lama2 – Laminin, alpha 2, Danio rerio

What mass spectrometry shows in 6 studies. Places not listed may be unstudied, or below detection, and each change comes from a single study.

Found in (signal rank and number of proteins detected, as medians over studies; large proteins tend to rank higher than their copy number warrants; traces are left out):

embryo: #1300 of 4600 (2 studies, 1100 to 1400)
gastrointestinal tract: #820 of 1700 (1 study)
larval trunk: #1800 of 5700 (1 study)
larva: #2300 of 6000 (1 study)
ventricle: #3300 of 5000 (1 study)